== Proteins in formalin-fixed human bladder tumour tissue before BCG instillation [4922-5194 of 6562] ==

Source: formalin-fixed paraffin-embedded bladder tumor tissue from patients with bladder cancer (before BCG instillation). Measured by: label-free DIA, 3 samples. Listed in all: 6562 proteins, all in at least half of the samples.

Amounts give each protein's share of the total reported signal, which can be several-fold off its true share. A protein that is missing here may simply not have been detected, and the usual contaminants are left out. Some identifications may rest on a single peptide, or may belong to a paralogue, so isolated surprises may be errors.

symbol	name	abundance (ppm)	seen in
ATRAID	All-trans retinoic acid-induced differentiation factor	11	3/3
MT-CO1	Cytochrome c oxidase subunit 1	11	3/3
NLE1	Notchless protein homolog 1	11	3/3
CDC40	Pre-mRNA-processing factor 17	11	3/3
MMP10	Stromelysin-2	11	3/3
EEF2K	Eukaryotic elongation factor 2 kinase	11	3/3
CAMK1D	Calcium/calmodulin-dependent protein kinase type 1D	11	3/3
NCBP3	Nuclear cap-binding protein subunit 3	11	3/3
MISP3	Uncharacterized protein MISP3	11	3/3
PPIP5K2	Inositol hexakisphosphate and diphosphoinositol-pentakisphosphate kinase 2	11	3/3
MCRIP1	Mapk-regulated corepressor-interacting protein 1	11	3/3
SPART	Spartin	11	3/3
SLC2A6	Solute carrier family 2, facilitated glucose transporter member 6	11	3/3
APOC4	Apolipoprotein C-IV	11	3/3
MON1B	Vacuolar fusion protein MON1 homolog B	11	3/3
DCLK1	Serine/threonine-protein kinase DCLK1	11	3/3
TRAPPC12	Trafficking protein particle complex subunit 12	11	3/3
MKI67	Proliferation marker protein Ki-67	11	3/3
PEX16	Peroxisomal membrane protein PEX16	11	3/3
NEDD9	Enhancer of filamentation 1	11	3/3
CD93	Complement component C1q receptor	11	3/3
IGLV2-11	Immunoglobulin lambda variable 2-11	11	3/3
ZDHHC20	Palmitoyltransferase ZDHHC20	11	3/3
CLCN7	H(+)/Cl(-) exchange transporter 7	11	3/3
AAMP	Angio-associated migratory cell protein	11	3/3
EP300/CREBBP	Histone acetyltransferase p300	11	3/3
SLC25A36/SLC25A33	Solute carrier family 25 member 36	11	3/3
CTR9	RNA polymerase-associated protein CTR9 homolog	11	3/3
WDR36	WD repeat-containing protein 36	11	3/3
CDYL	Chromodomain Y-like protein	11	3/3
PRMT2	Protein arginine N-methyltransferase 2	11	3/3
HBE1	Hemoglobin subunit epsilon	11	3/3
APLP2	Amyloid beta precursor like protein 2	11	3/3
FAM83F	Protein FAM83F	11	3/3
ARID1A	AT-rich interactive domain-containing protein 1A	11	3/3
DNAJC21	DnaJ homolog subfamily C member 21	11	3/3
TSEN54	tRNA-splicing endonuclease subunit Sen54	11	3/3
SEC22A	Vesicle-trafficking protein SEC22a	11	3/3
SERF2	Small EDRK-rich factor 2	11	3/3
MEAF6	Chromatin modification-related protein MEAF6	11	3/3
CANT1	Soluble calcium-activated nucleotidase 1	11	3/3
CHCHD4	Mitochondrial intermembrane space import and assembly protein 40	11	3/3
POLR1F	DNA-directed RNA polymerase I subunit RPA43	11	3/3
ATF7IP	Activating transcription factor 7-interacting protein 1	11	3/3
TC2N	Tandem C2 domains nuclear protein	11	3/3
LYRM1	LYR motif-containing protein 1	11	3/3
P3H4	Endoplasmic reticulum protein SC65	11	3/3
MRPL34	Large ribosomal subunit protein bL34m	11	3/3
TXN2	Thioredoxin, mitochondrial	11	3/3
COMMD8	COMM domain-containing protein 8	11	3/3
YTHDC2	3'-5' RNA helicase YTHDC2	11	3/3
NDUFS6	NADH dehydrogenase [ubiquinone] iron-sulfur protein 6, mitochondrial	11	3/3
ARID2	AT-rich interactive domain-containing protein 2	11	3/3
CALB2	Calretinin	11	3/3
ACAD10	Acyl-CoA dehydrogenase family member 10	11	3/3
MAP3K5	Mitogen-activated protein kinase kinase kinase 5	11	3/3
CTBS	Di-N-acetylchitobiase	10	3/3
TRIM32	E3 ubiquitin-protein ligase TRIM32	10	3/3
DUSP12	Dual specificity protein phosphatase 12	10	3/3
HSPB7	Heat shock protein beta-7	10	3/3
TSPAN15	Tetraspanin-15	10	3/3
ROMO1	Reactive oxygen species modulator 1	10	3/3
INTS10	Integrator complex subunit 10	10	3/3
CCDC126	Coiled-coil domain-containing protein 126	10	2/3
TBC1D24	TBC1 domain family member 24	10	3/3
PDE6D	Retinal rod rhodopsin-sensitive cGMP 3',5'-cyclic phosphodiesterase subunit delta	10	3/3
TMEM263	Transmembrane protein 263	10	3/3
ARIH2	E3 ubiquitin-protein ligase ARIH2	10	3/3
DAP	Death-associated protein 1	10	3/3
LMO7	LIM domain only protein 7	10	3/3
WRNIP1	ATPase WRNIP1	10	3/3
GPHN	Gephyrin	10	3/3
SAMD4B	Protein Smaug homolog 2	10	3/3
BICD2	Protein bicaudal D homolog 2	10	3/3
UVRAG	UV radiation resistance-associated gene protein	10	3/3
TDRD3	Tudor domain-containing protein 3	10	3/3
DCAF13	DDB1- and CUL4-associated factor 13	10	3/3
SAMD1	Sterile alpha motif domain-containing protein 1	10	3/3
GNPDA2	Glucosamine-6-phosphate deaminase 2	10	3/3
ZNHIT2	Zinc finger HIT domain-containing protein 2	10	3/3
ARSB	Arylsulfatase B	10	3/3
WDR45B	WD repeat domain phosphoinositide-interacting protein 3	10	3/3
CHKB	Choline/ethanolamine kinase	10	3/3
ICOSLG	ICOS ligand	10	3/3
TBPL1	TATA box-binding protein-like 1	10	3/3
LIMD1	LIM domain-containing protein 1	10	3/3
PTPMT1	Phosphatidylglycerophosphatase and protein-tyrosine phosphatase 1	10	3/3
ANKRD35	Ankyrin repeat domain-containing protein 35	10	3/3
MAFF	Transcription factor MafF	10	3/3
UTP14A	U3 small nucleolar RNA-associated protein 14 homolog A	10	3/3
SHPRH	E3 ubiquitin-protein ligase SHPRH	10	3/3
GSKIP	GSK3B-interacting protein	10	3/3
OCRL	Inositol polyphosphate 5-phosphatase OCRL	10	3/3
CDKN2AIP	CDKN2A-interacting protein	10	3/3
NTAN1	Protein N-terminal asparagine amidohydrolase	10	3/3
EXOSC8	Exosome complex component RRP43	10	3/3
TTC1	Tetratricopeptide repeat protein 1	10	3/3
WARS2	Tryptophan--tRNA ligase, mitochondrial	10	3/3
STARD5	StAR-related lipid transfer protein 5	10	3/3
CASP4	Caspase-4	10	3/3
ARID1B	AT-rich interactive domain-containing protein 1B	10	3/3
IGHMBP2	DNA-binding protein SMUBP-2	10	3/3
KIAA0930	Uncharacterized protein KIAA0930	10	3/3
RALBP1	RalA-binding protein 1	10	3/3
BCL3	B-cell lymphoma 3 protein	10	3/3
CD38	ADP-ribosyl cyclase/cyclic ADP-ribose hydrolase 1	10	3/3
ZNF486	Zinc finger protein 486	10	3/3
SHPK	Sedoheptulokinase	10	3/3
AP4M1	AP-4 complex subunit mu-1	10	3/3
CLCNKB	Chloride channel protein ClC-Kb	10	2/3
IGFBP5	Insulin-like growth factor-binding protein 5	10	3/3
XPO6	Exportin-6	10	3/3
ANAPC2	Anaphase-promoting complex subunit 2	10	3/3
AHCTF1	Protein ELYS	10	3/3
POP5	Ribonuclease P/MRP protein subunit POP5	10	2/3
KDELR1	ER lumen protein-retaining receptor 1	10	3/3
SCO1	Protein SCO1 homolog, mitochondrial	10	3/3
RNF220	E3 ubiquitin-protein ligase RNF220	10	3/3
OTULINL	Inactive ubiquitin thioesterase OTULINL	10	3/3
PSTPIP2	Proline-serine-threonine phosphatase-interacting protein 2	10	3/3
MBP	Myelin basic protein	10	3/3
WRAP53	Telomerase Cajal body protein 1	10	3/3
RPS6KA1	Ribosomal protein S6 kinase alpha-1	10	3/3
TBC1D23	TBC1 domain family member 23	10	3/3
FAM114A2	Protein FAM114A2	10	3/3
AKAP8	A-kinase anchor protein 8	10	3/3
ACSS2	Acetyl-coenzyme A synthetase, cytoplasmic	10	3/3
XRCC4	DNA repair protein XRCC4	10	3/3
PUS7	Pseudouridylate synthase 7 homolog	10	3/3
EDC3	Enhancer of mRNA-decapping protein 3	10	3/3
GET1	Guided entry of tail-anchored proteins factor 1	10	3/3
KIAA2013	Uncharacterized protein KIAA2013	10	3/3
TAF7	Transcription initiation factor TFIID subunit 7	10	3/3
IVNS1ABP	Influenza virus NS1A-binding protein	10	3/3
TMCO4	Transmembrane and coiled-coil domain-containing protein 4	10	3/3
NUDT1	Oxidized purine nucleoside triphosphate hydrolase	10	3/3
YES1	Tyrosine-protein kinase Yes	10	3/3
TTC7B	Tetratricopeptide repeat protein 7B	10	3/3
CDH13	Cadherin-13	10	3/3
INTS1	Integrator complex subunit 1	10	3/3
CDKN2A	Cyclin-dependent kinase inhibitor 2A	10	3/3
ZFYVE21	Zinc finger FYVE domain-containing protein 21	10	3/3
MTARC1	Mitochondrial amidoxime-reducing component 1	10	3/3
SULT2A1	Sulfotransferase 2A1	10	3/3
PPP1R14A	Protein phosphatase 1 regulatory subunit 14A	10	3/3
CHPT1	Cholinephosphotransferase 1	10	3/3
ECI2	Enoyl-CoA delta isomerase 2	10	3/3
PHKA2	Phosphorylase b kinase regulatory subunit alpha, liver isoform	9.9	3/3
CNRIP1	CB1 cannabinoid receptor-interacting protein 1	9.9	3/3
CPB2	Carboxypeptidase B2	9.9	3/3
ZFAND1	AN1-type zinc finger protein 1	9.9	3/3
STAG2	Cohesin subunit SA-2	9.9	3/3
ZBTB48	Zinc finger and BTB domain-containing protein 48	9.9	3/3
SFXN4	Sideroflexin-4	9.9	3/3
FBXL18	F-box/LRR-repeat protein 18	9.9	3/3
FBXO3	F-box only protein 3	9.9	3/3
MTMR1	Phosphatidylinositol-3-phosphate phosphatase MTMR1	9.9	3/3
TMEM106B	Transmembrane protein 106B	9.9	3/3
LCK	Tyrosine-protein kinase Lck	9.9	3/3
L3HYPDH	Trans-3-hydroxy-L-proline dehydratase	9.9	3/3
RAB33B	Ras-related protein Rab-33B	9.9	3/3
ITPK1	Inositol-tetrakisphosphate 1-kinase	9.9	2/3
MED31	Mediator of RNA polymerase II transcription subunit 31	9.9	3/3
DDX3Y	ATP-dependent RNA helicase DDX3Y	9.9	3/3
TRAFD1	TRAF-type zinc finger domain-containing protein 1	9.9	3/3
IGHV4-28	Immunoglobulin heavy variable 4-28	9.9	3/3
DNTTIP2	Deoxynucleotidyltransferase terminal-interacting protein 2	9.9	3/3
RANBP9	Ran-binding protein 9	9.9	3/3
KLF5	Krueppel-like factor 5	9.9	3/3
STS	Steryl-sulfatase	9.9	3/3
POU2F1	POU domain, class 2, transcription factor 1	9.9	3/3
ALPL	Alkaline phosphatase, tissue-nonspecific isozyme	9.9	3/3
TCF25	Ribosome quality control complex subunit TCF25	9.9	3/3
TIMM17A	Mitochondrial import inner membrane translocase subunit Tim17-A	9.9	3/3
DCAF5	DDB1- and CUL4-associated factor 5	9.9	3/3
LGSN	Lengsin	9.8	3/3
MAPRE3	Microtubule-associated protein RP/EB family member 3	9.8	3/3
SELENOS	Selenoprotein S	9.8	3/3
MAX	Protein max	9.8	3/3
CHST3	Carbohydrate sulfotransferase 3	9.8	2/3
MAF1	Repressor of RNA polymerase III transcription MAF1 homolog	9.8	3/3
COMMD7	COMM domain-containing protein 7	9.8	3/3
SRCAP	Helicase SRCAP	9.8	3/3
UBE3A	Ubiquitin-protein ligase E3A	9.8	3/3
MAN1A2	Mannosyl-oligosaccharide 1,2-alpha-mannosidase IB	9.8	3/3
PCBD2	Pterin-4-alpha-carbinolamine dehydratase 2	9.8	3/3
SCAF4	SR-related and CTD-associated factor 4	9.8	3/3
RIT1	GTP-binding protein Rit1	9.7	3/3
PLEKHA6	Pleckstrin homology domain-containing family A member 6	9.7	3/3
CYP3A5	Cytochrome P450 3A5	9.7	3/3
TRIP11	Thyroid receptor-interacting protein 11	9.7	3/3
POTEF	POTE ankyrin domain family member F	9.7	3/3
PRKCB	Protein kinase C beta type	9.7	3/3
MS4A1	B-lymphocyte antigen CD20	9.7	3/3
COG8	Conserved oligomeric Golgi complex subunit 8	9.7	3/3
SDHD	Succinate dehydrogenase [ubiquinone] cytochrome b small subunit, mitochondrial	9.7	3/3
STRBP	Spermatid perinuclear RNA-binding protein	9.7	3/3
PPP1R2	Protein phosphatase inhibitor 2	9.7	3/3
BAD	Bcl2-associated agonist of cell death	9.7	3/3
ELL	RNA polymerase II elongation factor ELL	9.7	3/3
C12orf57	Protein C10	9.7	3/3
LST1	Leukocyte-specific transcript 1 protein	9.7	3/3
REEP4	Receptor expression-enhancing protein 4	9.7	3/3
PALM	Paralemmin-1	9.7	3/3
RPS6KA5	Ribosomal protein S6 kinase alpha-5	9.7	3/3
MED14	Mediator of RNA polymerase II transcription subunit 14	9.7	3/3
ELAC2	Zinc phosphodiesterase ELAC protein 2	9.7	3/3
ZCCHC8	Zinc finger CCHC domain-containing protein 8	9.7	3/3
PVR	Poliovirus receptor	9.6	3/3
THEMIS2	Protein THEMIS2	9.6	3/3
TTC4	Tetratricopeptide repeat protein 4	9.6	3/3
TVP23B	Golgi apparatus membrane protein TVP23 homolog B	9.6	3/3
CD248	Endosialin	9.6	3/3
SULT1E1	Sulfotransferase 1E1	9.6	3/3
AMZ2	Archaemetzincin-2	9.6	3/3
RMI2	RecQ-mediated genome instability protein 2	9.6	3/3
NUCB2	Nucleobindin-2	9.6	3/3
FSTL1	Follistatin-related protein 1	9.6	3/3
MOB4	MOB-like protein phocein	9.6	3/3
ABLIM1	Actin-binding LIM protein 1	9.6	3/3
MADD	MAP kinase-activating death domain protein	9.6	3/3
DAPK1	Death-associated protein kinase 1	9.6	3/3
RABGGTB	Geranylgeranyl transferase type-2 subunit beta	9.6	3/3
ITGB5	Integrin beta-5	9.6	3/3
SLC38A10	Solute carrier family 38 member 10	9.6	3/3
PHAX	Phosphorylated adapter RNA export protein	9.6	3/3
C19orf25	UPF0449 protein C19orf25	9.6	3/3
ENST00000492222_ORF_3_1		9.6	3/3
MED24	Mediator of RNA polymerase II transcription subunit 24	9.5	3/3
OXA1L	Mitochondrial inner membrane protein OXA1L	9.5	3/3
BRWD1	Bromodomain and WD repeat-containing protein 1	9.5	3/3
ORC4	Origin recognition complex subunit 4	9.5	3/3
METTL3	N(6)-adenosine-methyltransferase catalytic subunit METTL3	9.5	3/3
IGF2	Insulin-like growth factor 2	9.5	3/3
MNT	Max-binding protein MNT	9.5	3/3
BORCS6	BLOC-1-related complex subunit 6	9.5	3/3
SLC25A19	Mitochondrial thiamine pyrophosphate carrier	9.5	3/3
MANBAL	Protein MANBAL	9.5	3/3
WDR74	WD repeat-containing protein 74	9.4	3/3
CLDN3	Claudin-3	9.4	2/3
SPAG7	Sperm-associated antigen 7	9.4	3/3
ARL15	ADP-ribosylation factor-like protein 15	9.4	3/3
STARD7	StAR-related lipid transfer protein 7, mitochondrial	9.4	3/3
FNBP1	Formin-binding protein 1	9.4	3/3
NFIC	Nuclear factor 1 C-type	9.4	3/3
HELLS	Lymphoid-specific helicase	9.4	3/3
ME3	NADP-dependent malic enzyme, mitochondrial	9.4	3/3
CDK5	Cyclin-dependent kinase 5	9.4	3/3
TSC22D1	TSC22 domain family protein 1	9.4	3/3
ACSM3	Acyl-coenzyme A synthetase ACSM3, mitochondrial	9.4	3/3
KIF15	Kinesin-like protein KIF15	9.4	3/3
CNOT10	CCR4-NOT transcription complex subunit 10	9.4	3/3
THBD	Thrombomodulin	9.4	3/3
LEO1	RNA polymerase-associated protein LEO1	9.4	3/3
OCLN	Occludin	9.4	3/3
WDR12	Ribosome biogenesis protein WDR12	9.4	3/3
LMTK2	Serine/threonine-protein kinase LMTK2	9.3	3/3
IMPDH1	Inosine-5'-monophosphate dehydrogenase 1	9.3	3/3
SDCBP2	Syntenin-2	9.3	3/3
MED20	Mediator of RNA polymerase II transcription subunit 20	9.3	3/3
HIRIP3	HIRA-interacting protein 3	9.3	3/3
COG3	Conserved oligomeric Golgi complex subunit 3	9.3	3/3
GLE1	mRNA export factor GLE1	9.3	3/3
DTWD2	tRNA-uridine aminocarboxypropyltransferase 2	9.3	2/3
SLC35E1	Solute carrier family 35 member E1	9.3	3/3
TMEM30A	Cell cycle control protein 50A	9.3	3/3
LRWD1	Leucine-rich repeat and WD repeat-containing protein 1	9.3	3/3
SMG5	Nonsense-mediated mRNA decay factor SMG5	9.3	3/3
GNAO1	Guanine nucleotide-binding protein G(o) subunit alpha	9.3	3/3
TMPRSS2	Transmembrane protease serine 2	9.3	3/3
IFI44L	Interferon-induced protein 44-like	9.2	3/3
IRF2BP1	Interferon regulatory factor 2-binding protein 1	9.2	3/3
NUP50	Nuclear pore complex protein Nup50	9.2	3/3